Gallus gallus Histone H1.01 (P08284)

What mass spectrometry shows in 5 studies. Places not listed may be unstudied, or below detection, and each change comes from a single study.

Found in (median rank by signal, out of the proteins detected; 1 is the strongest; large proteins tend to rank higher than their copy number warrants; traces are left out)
- DF-1 cells (Gallus gallus with Infectious bursal disease virus) — rank 250 of 2900 (1 study)
- DF-1 cells — rank 290 of 2800 (1 study)
- breast muscle — rank 420 of 1300 (1 study)
- DT40 cells — rank 1300 of 6100 (1 study)
- upper beak epithelium — rank 720 of 1500 (1 study)
- egg tooth — rank 710 of 1400 (1 study)

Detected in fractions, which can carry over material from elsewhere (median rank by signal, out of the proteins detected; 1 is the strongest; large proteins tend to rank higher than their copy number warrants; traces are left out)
- DT40 cells, chromatin — rank 110 of 4200 (1 study)

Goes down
- transfected poly(I:C) (6 h) vs mock [SILAC-labelled chicken DF-1 fibroblast cells]: 7.5-fold (n=2)